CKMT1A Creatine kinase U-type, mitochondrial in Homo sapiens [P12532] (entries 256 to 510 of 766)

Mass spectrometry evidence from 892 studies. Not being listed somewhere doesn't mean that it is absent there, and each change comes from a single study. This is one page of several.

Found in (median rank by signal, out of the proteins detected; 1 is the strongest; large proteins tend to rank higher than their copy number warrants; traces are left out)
- saliva  rank 480 of 1000 (2 studies, 420 to 540)
- BeWo b30 cells  rank 950 of 4000 (1 study)
- sputum  rank 650 of 1800 (3 studies, 500 to 1300)
- outer foreskin  rank 380 of 600 (1 study)
- iPSC-derived midbrain dopaminergic neurons  rank 1300 of 6800 (2 studies, 140 to 2500)
- Mast97 cells  rank 1500 of 8700 (1 study)
- pancreatic tumor  rank 810 of 2600 (3 studies, 750 to 1100)
- gut microbiome (microbial community with Homo sapiens)  rank 450 of 790 (1 study)
- mammary epithelial and breast cancer cell lines  rank 1100 of 4300 (1 study)
- placenta barrier model  rank 1400 of 7000 (1 study)
- iPSC-derived dopaminergic neurons  rank 1600 of 8800 (1 study)
- small airway  rank 870 of 2600 (1 study)
- neural retina  rank 480 of 810 (1 study)
- diffuse intrinsic pontine glioma cells  rank 870 of 2600 (1 study)
- KM12L4a cells  rank 1300 of 5600 (1 study)
- trigeminal ganglion  rank 820 of 2300 (1 study)
- HEK293A cells  rank 1100 of 4400 (1 study)
- induced neurons  rank 1300 of 5900 (5 studies, 500 to 2300)
- HCT-15 cells  rank 1300 of 5900 (2 studies, 1300 to 1400)
- pancreatic islets  rank 1200 of 4700 (3 studies, 340 to 2500)
- MNT-1 cells  rank 1300 of 5800 (2 studies, 680 to 2000)
- ovarian carcinoma  rank 1200 of 4400 (1 study)
- AMO-1 cells  rank 900 of 2600 (1 study)
- NCI-H660 cells  rank 1700 of 9500 (1 study)
- cancer cell lines  rank 1500 of 6900 (2 studies, 1400 to 1600)
- breast  rank 1400 of 5900 (3 studies, 740 to 1800)
- MCF7 and T47D cells  rank 1600 of 7400 (1 study)
- adipocytes  rank 1000 of 3000 (1 study)
- iPSC-derived cardiomyocytes  rank 1400 of 6200 (5 studies, 670 to 3200)
- pancreatic cancer cells  rank 1500 of 6300 (3 studies, 200 to 3000)
- imBMEP-A cells  rank 1100 of 3500 (1 study)
- honeycomb cyst airway  rank 1100 of 3500 (1 study)
- kidney tubules  rank 1300 of 5000 (1 study)
- tumor  rank 1500 of 6200 (1 study)
- iPS cells  rank 1100 of 3400 (5 studies, 1000 to 2900)
- neurons  rank 1400 of 5800 (1 study)
- differentiated SH-SY5Y cells  rank 690 of 1300 (1 study)
- dermis  rank 810 of 1800 (2 studies, 460 to 1200)
- stem cell-derived cerebral organoids  rank 1400 of 5600 (1 study)
- bone marrow plasma cells  rank 1000 of 2800 (1 study)
- left atrium  rank 1400 of 5300 (1 study)
- neural stem cells  rank 1800 of 8400 (2 studies, 1400 to 2100)
- paraganglioma  rank 1100 of 3500 (1 study)
- pancreas  rank 1500 of 6200 (3 studies, 320 to 2900)
- CHLA-266 cells  rank 1000 of 2700 (1 study)
- HAP1 cells  rank 1700 of 7100 (11 studies, middle half 1300 to 1900)
- olfactory mucosa  rank 1100 of 3300 (1 study)
- PC-3 cells  rank 1500 of 5800 (10 studies, middle half 1400 to 1900)
- upper respiratory tract swabs (Homo sapiens with Severe acute respiratory syndrome coronavirus 2)  rank 690 of 1200 (1 study)
- epiretinal membrane  rank 680 of 1200 (1 study)
- MIA PaCa-2 cells  rank 1500 of 5200 (7 studies, 360 to 2400)
- JSQ-3 cells  rank 1200 of 3300 (1 study)
- sweat  rank 620 of 920 (2 studies, 620 to 630)
- HT-29 cells  rank 1900 of 8300 (4 studies, 1500 to 2900)
- ovarian tumor  rank 1800 of 7300 (3 studies, 1400 to 1900)
- municipal wastewater influent (microbial community with Homo sapiens)  rank 2000 of 9000 (1 study)
- ChiPS4 cells  rank 1300 of 3900 (1 study)
- Ramos cells  rank 1600 of 5500 (4 studies, 1200 to 1800)
- ocular surface  rank 850 of 1600 (1 study)
- tear fluid and conjunctival cells  rank 700 of 1100 (1 study)
- kidney  rank 1300 of 3800 (4 studies, 690 to 1800)
- 2-cell embryo  rank 1700 of 6100 (1 study)
- pancreatic duct-like organoids  rank 1600 of 5200 (2 studies, 1500 to 1600)
- frontal lobe  rank 1200 of 2900 (1 study)
- Capan-2 cells  rank 1600 of 4900 (1 study)
- A549-hACE2 cells  rank 1800 of 6700 (1 study)
- sperm  rank 1500 of 4500 (4 studies, 540 to 2600)
- NCI-H23 cells  rank 1800 of 6100 (2 studies, 1200 to 2300)
- germinal vesicle oocytes  rank 1800 of 6000 (1 study)
- low-grade serous ovarian carcinoma cell lines  rank 1700 of 5500 (1 study)
- EBC-1 cells  rank 1600 of 5000 (2 studies, 1500 to 1700)
- iPSC-derived midbrain progenitor cells  rank 1900 of 6700 (1 study)
- SW480 cells  rank 2000 of 7400 (6 studies, 520 to 3900)
- K029A cells  rank 1900 of 6600 (1 study)
- A549-hACE2 cells (Homo sapiens with Severe acute respiratory syndrome coronavirus 2)  rank 1900 of 6700 (1 study)
- Huh7 cells (Homo sapiens with Severe acute respiratory syndrome coronavirus 2)  rank 2100 of 7600 (1 study)
- A431 cells  rank 2100 of 7900 (3 studies, 490 to 4200)
- Huh7 cells  rank 2100 of 7600 (3 studies, 770 to 2900)
- prostate  rank 1600 of 4700 (2 studies, 1000 to 2200)
- H1975 cells  rank 1300 of 3000 (1 study)
- KYSE-270 cells  rank 2200 of 8300 (1 study)
- gingival crevicular fluid (Homo sapiens with microbial community)  rank 1200 of 2500 (1 study)
- SQ20B cells  rank 1400 of 3200 (1 study)
- HPAF-II cells  rank 1600 of 3800 (2 studies, 1500 to 1600)
- Expi293F cells  rank 1500 of 3400 (1 study)
- pancreatic cancer cell lines  rank 1500 of 3500 (1 study)
- RT-112 cells  rank 1300 of 2600 (1 study)
- U2OS cells  rank 2100 of 6400 (11 studies, middle half 1600 to 3400)
- HMC3 cells  rank 2300 of 8100 (2 studies, 1700 to 2900)
- IGROV1 cells  rank 1800 of 5200 (1 study)
- urinary bladder  rank 1400 of 3100 (2 studies, 1100 to 1800)
- kidney cortex  rank 1800 of 4600 (2 studies, 1700 to 1900)
- adrenal medulla  rank 1300 of 2400 (1 study)
- double-positive cells  rank 2000 of 5800 (1 study)
- lung tumor  rank 1700 of 4100 (4 studies, 1500 to 2300)
- glioma stem cells  rank 2400 of 8500 (2 studies, 2100 to 2800)
- epithelium overlying fibroblastic foci  rank 1300 of 2500 (1 study)
- tear fluid  rank 1500 of 3000 (5 studies, 1200 to 1700)
- luminal progenitor cells  rank 2100 of 5800 (1 study)
- Huh1 cells  rank 2100 of 5900 (2 studies, 1500 to 2700)
- MDA-MB-435 cells  rank 1200 of 2000 (1 study)
- visceral adipose tissue  rank 1300 of 2400 (2 studies, 1300 to 1400)
- temporal artery  rank 1800 of 4200 (1 study)
- DLD-1 cells  rank 2600 of 8900 (3 studies, 1900 to 5700)
- colon cancer cells  rank 2200 of 6100 (1 study)
- right atrium  rank 2000 of 5200 (2 studies, 2000 to 2100)
- semen  rank 1200 of 1800 (1 study)
- RKO cells  rank 2300 of 6500 (6 studies, 1400 to 4800)
- patient-derived glioblastoma cells  rank 1800 of 4100 (1 study)
- anterior lens capsule  rank 2100 of 5500 (1 study)
- iPSC-derived cortical neurons  rank 2100 of 5500 (2 studies, 210 to 4000)
- MEL202 R625G-DEG cells  rank 2600 of 7900 (1 study)
- kidney tubulointerstitium  rank 2400 of 6800 (1 study)
- EGI-1 cells  rank 2300 of 5800 (1 study)
- HSC-6 cells  rank 1700 of 3200 (1 study)
- skeletal muscle  rank 2000 of 4200 (3 studies, 31 to 2100)
- K562 cells  rank 2500 of 6900 (17 studies, middle half 2400 to 3300)
- H1944 cells  rank 1600 of 2700 (1 study)
- SCC13 cells  rank 2000 of 4400 (1 study)
- pluripotent stem cell-derived neurons  rank 2000 of 4100 (1 study)
- cortical plate  rank 1600 of 2600 (1 study)
- glioblastoma  rank 2000 of 4300 (2 studies, 430 to 3700)
- SK-MEL-28 cells  rank 3300 of 11000 (1 study)
- lung  rank 2300 of 5300 (4 studies, 1400 to 3500)
- A549 cells (Homo sapiens with Influenza A virus)  rank 3100 of 8800 (2 studies, 3000 to 3100)
- brain organoids (Homo sapiens with Oropouche virus)  rank 2400 of 5200 (1 study)
- HPAC cells  rank 1600 of 2400 (1 study)
- embryoid bodies  rank 2300 of 4700 (1 study)
- iPSC-derived neural cells  rank 3100 of 8300 (1 study)
- NCI-H1568 cells  rank 2900 of 7200 (1 study)
- OE33 cells  rank 2100 of 3700 (1 study)
- LPS141 cells  rank 2800 of 6600 (1 study)
- A549 cells  rank 3000 of 7300 (17 studies, middle half 2100 to 3700)
- PEO1 cells  rank 2800 of 6300 (1 study)
- SaOS-2 cells  rank 2600 of 5400 (2 studies, 2100 to 3000)
- microglia  rank 3000 of 7200 (1 study)
- 2102Ep cells  rank 2000 of 3200 (1 study)
- cardiac organoids  rank 2500 of 5000 (2 studies, 1300 to 3700)
- GAMG cells  rank 2900 of 6600 (1 study)
- GSC456 glioblastoma stem cells  rank 3000 of 7000 (1 study)
- Caco-2 cells (Homo sapiens with Severe acute respiratory syndrome coronavirus 2)  rank 2500 of 4900 (3 studies, 1900 to 4300)
- differentiated neural progenitor cells  rank 2800 of 5900 (1 study)
- neural progenitor cells  rank 2800 of 5700 (3 studies, 690 to 3300)
- OVSAHO cells  rank 2600 of 5000 (1 study)
- exocrine pancreas  rank 2800 of 5800 (2 studies, 2700 to 2900)
- brainstem organoids  rank 2000 of 3000 (1 study)
- A549 cells (Homo sapiens with Human adenovirus C serotype 5)  rank 2800 of 5600 (1 study)
- SUM159PT cells  rank 3100 of 6800 (2 studies, 2700 to 3500)
- Caco-2 cells  rank 2500 of 4500 (3 studies, 2400 to 4300)
- soleus muscle  rank 2900 of 5800 (1 study)
- Panc-1 cells  rank 3100 of 6600 (2 studies, 1400 to 4800)
- bronchoalveolar lavage fluid  rank 2600 of 4600 (1 study)
- exocrine pancreas parenchyma  rank 3000 of 5900 (1 study)
- SKM-1 cells  rank 3000 of 6000 (1 study)
- 1321N1 cells  rank 4100 of 11000 (1 study)
- iPSC-derived retinal pigment epithelium  rank 3400 of 7600 (1 study)
- cultured cancer cells  rank 3600 of 8300 (1 study)
- myocardium  rank 3100 of 6000 (1 study)
- telencephalic organoids  rank 3100 of 5900 (1 study)
- glioblastoma stem cells  rank 2400 of 3400 (1 study)
- occipital artery  rank 2600 of 4200 (1 study)
- adrenal gland  rank 3400 of 6900 (2 studies, 3200 to 3600)
- Ishikawa cells  rank 3400 of 6800 (1 study)
- NCI-H929 cells  rank 3800 of 8500 (1 study)
- pancreatic stroma  rank 3100 of 5300 (1 study)
- LM3 cells  rank 3000 of 5300 (1 study)
- induced hepatocytes  rank 3200 of 5900 (1 study)
- SK-N-SH cells (Homo sapiens with Severe acute respiratory syndrome coronavirus 2)  rank 2900 of 4600 (1 study)
- A549 cells (Homo sapiens with Severe acute respiratory syndrome coronavirus 2)  rank 3100 of 5200 (2 studies, 1800 to 4400)
- DU145 cells  rank 3400 of 6200 (2 studies, 2400 to 4400)
- foreskin fibroblasts  rank 4100 of 9000 (1 study)
- NCI-H1975 cells  rank 3200 of 5500 (2 studies, 1600 to 4800)
- MDA-MB-231 cells  rank 3400 of 5900 (3 studies, 1400 to 5500)
- H441 cells  rank 3900 of 7600 (1 study)
- HEL cells  rank 3400 of 5500 (1 study)
- cervical squamous cell carcinoma cells  rank 3600 of 6300 (1 study)
- skull  rank 3300 of 5100 (1 study)
- OV231 cells  rank 4000 of 7200 (1 study)
- HepG2 cells  rank 4200 of 7800 (5 studies, 2700 to 5300)
- BT-549 cells  rank 4100 of 7200 (2 studies, 3500 to 4700)
- Calu-3 cells  rank 4200 of 7400 (1 study)
- KBM-7 cells  rank 4400 of 7500 (1 study)
- Calu-3 cells (Homo sapiens with Severe acute respiratory syndrome coronavirus 2)  rank 4300 of 7400 (1 study)
- iPSC-derived myoblasts  rank 3800 of 5700 (1 study)
- iPSC-derived cardiac cells  rank 4300 of 6800 (1 study)
- SK-MEL-2 cells  rank 4700 of 8000 (1 study)
- iPSC-derived neuronal cells  rank 4700 of 7600 (1 study)
- renal proximal tubular epithelial cells (Homo sapiens with BK polyomavirus)  rank 4400 of 6400 (1 study)
- renal proximal tubular epithelial cells  rank 4400 of 6400 (1 study)
- A375 cells  rank 5100 of 8000 (3 studies, 1800 to 5500)
- kidney tubular epithelial cells  rank 5500 of 9200 (1 study)

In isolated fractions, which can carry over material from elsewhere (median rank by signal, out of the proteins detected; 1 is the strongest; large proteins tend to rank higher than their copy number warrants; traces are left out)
- cingulate gyrus, sarkosyl-insoluble fraction  rank 11 of 1100 (1 study)
- angular gyrus, Sarkosyl-soluble fraction  rank 28 of 4000 (1 study)
- hippocampus, RIPA buffer extract  rank 30 of 4200 (1 study)
- angular gyrus, sarkosyl-insoluble fraction  rank 42 of 7500 (1 study)
- Brodmann area 39 cortex, sarkosyl-insoluble fraction  rank 21 of 1200 (1 study)
- retina, lysis buffer extract  rank 63 of 4400 (1 study)
- cerebral cortex, synaptosomes  rank 29 of 840 (1 study)
- HEK293T cells, gel filtration complex fractions  rank 55 of 1500 (1 study)
- frontal cortex, aggregate-depleted supernatant  rank 57 of 1500 (1 study)
- brain white matter, myelin  rank 100 of 4600 (1 study)
- Kelly cells, plasma membrane  rank 92 of 3400 (1 study)
- hippocampus, lysis buffer extract  rank 110 of 4300 (1 study)
- substantia nigra, synaptosomes  rank 56 of 1100 (1 study)
- HCC4018 cells, culture medium  rank 68 of 1500 (1 study)
- MCF10A cells, extracellular vesicles  rank 66 of 1300 (2 studies, 50 to 81)
- HEK293T cells, mitochondria  rank 98 of 2800 (3 studies, 64 to 230)
- HD-MB03 cells, nucleus  rank 95 of 2200 (1 study)
- brain, extracellular matrix  rank 81 of 1200 (1 study)
- cerebral cortex, synaptoneurosomes  rank 170 of 5400 (1 study)
- T47D cells, mitochondria  rank 110 of 2100 (1 study)
- skin, amyloid fibril extract  rank 110 of 1900 (1 study)
- SK-BR-3 cells, membranes  rank 130 of 2500 (1 study)
- retina, RIPA buffer extract  rank 180 of 4600 (1 study)
- white matter, extracellular vesicles  rank 170 of 3500 (1 study)
- gastric mucus, mucus  rank 91 of 970 (1 study)
- HEK293 cells, nucleoplasm  rank 190 of 3700 (2 studies, 85 to 300)
- substantia nigra, neuromelanin granules  rank 140 of 1800 (1 study)
- HEK293 cells, mitochondria  rank 180 of 2900 (7 studies, 48 to 310)
- LoVo cells, culture medium  rank 160 of 2100 (1 study)
- MCF-12F cells, mitochondria  rank 160 of 2100 (1 study)
- N/TERT keratinocytes, cell surface  rank 200 of 2800 (1 study)
- SH-SY5Y cells, mitochondria  rank 210 of 3000 (1 study)
- brain, total lysate  rank 130 of 1100 (1 study)
- glioblastoma cells, culture medium  rank 200 of 2300 (1 study)
- MCF-7 cells, extracellular vesicles  rank 200 of 2100 (1 study)
- cerebral cortex, microvessels  rank 360 of 6100 (1 study)
- pancreatic cancer cells, culture medium  rank 170 of 1300 (1 study)
- SK-N-BE(2)-C cells, plasma membrane  rank 340 of 4900 (1 study)
- MCF7 cells, nucleus  rank 150 of 980 (1 study)
- spinal cord, synaptoneurosomes  rank 370 of 5500 (1 study)
- NCI-H2081 cells, culture medium  rank 190 of 1400 (1 study)
- HaCaT cells, culture medium  rank 180 of 1200 (2 studies, 170 to 190)
- frontal cortex, extracellular matrix  rank 160 of 900 (1 study)
- NBL-S cells, plasma membrane  rank 380 of 4800 (1 study)
- frontal cortex, sarkosyl-insoluble fraction  rank 260 of 2100 (1 study)
- HAP1 cells, mitochondria  rank 290 of 2700 (1 study)
- middle frontal gyrus, membranes  rank 230 of 1700 (1 study)
- MCF-7 cells, culture medium  rank 150 of 580 (1 study)
- prefrontal cortex, large extracellular vesicles  rank 200 of 1100 (1 study)
- LS1034 cells, culture medium  rank 480 of 5700 (1 study)
- pancreatic cancer stem cells, culture medium  rank 250 of 1400 (1 study)
- parietal cortex, extracellular matrix  rank 170 of 590 (1 study)
- IMR-5 cells, plasma membrane  rank 500 of 4500 (1 study)
- HBEC34-KT cells, culture medium  rank 280 of 1400 (1 study)
- colorectal cancer organoids, culture medium  rank 470 of 3700 (1 study)
- NGP cells, plasma membrane  rank 600 of 5500 (1 study)
- frontal cortex, high-speed pellet  rank 280 of 1100 (1 study)
- caudate nucleus, extracellular vesicles  rank 240 of 840 (1 study)
- RKO cells, culture medium  rank 400 of 2200 (1 study)
- substantia nigra pars compacta, neuromelanin granules  rank 290 of 1200 (1 study)
- iPSC-derived motor neurons, synaptosomes  rank 490 of 3300 (1 study)
- LoVo cells, extracellular vesicles  rank 390 of 2000 (1 study)
- HEK293F cells, microsomes  rank 530 of 3500 (1 study)
- LNCaP cells, extracellular vesicles  rank 560 of 3800 (1 study)